# Dmel\CG9953 (Serine protease K12H4.7) in Drosophila melanogaster

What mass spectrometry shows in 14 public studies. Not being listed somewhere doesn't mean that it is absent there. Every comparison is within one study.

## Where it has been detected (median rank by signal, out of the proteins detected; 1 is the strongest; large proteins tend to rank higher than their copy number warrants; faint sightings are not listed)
midgut | no. 490 of 1900 (2 studies, 250 to 730)
S2R+ cells | no. 800 of 4200 (1 study)
embryo | no. 550 of 1600 (1 study)
head | no. 1200 of 5800 (2 studies, 900 to 1400)
prepupa | no. 1500 of 6900 (1 study)
flight muscle | no. 880 of 2200 (1 study)
S2 cells (Drosophila melanogaster with Cricket paralysis virus) | no. 800 of 1400 (1 study)
S2 cells | no. 870 of 1400 (1 study)
larva | no. 2100 of 5100 (2 studies, 1200 to 3000)
testis | no. 2200 of 5700 (1 study)

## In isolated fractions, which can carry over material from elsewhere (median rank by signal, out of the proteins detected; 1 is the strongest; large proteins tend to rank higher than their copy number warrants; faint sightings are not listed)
S2 cells, lipid droplets | no. 820 of 4100 (1 study)
L2-4 cells, membranes | no. 1000 of 3900 (1 study)
L2-4 cells, cytoplasm | no. 990 of 3300 (1 study)
L2-4 cells, chromatin | no. 1000 of 3400 (1 study)

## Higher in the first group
POLγ exonuclease-deficient mtDNA mutator vs tamas wild-type control [fat body of third instar Drosophila melanogaster larvae]: 2.2-fold (n=4)
salm knockdown vs wild type [indirect flight muscles of adult Drosophila melanogaster]: 1.8-fold (n=2)
POLγ exonuclease-deficient mtDNA mutator vs tamas wild-type control [whole third instar Drosophila melanogaster larvae]: 1.9-fold (n=4)

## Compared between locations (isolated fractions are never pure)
jump muscle vs flight muscle [Drosophila melanogaster]: 1.8-fold higher (n=2)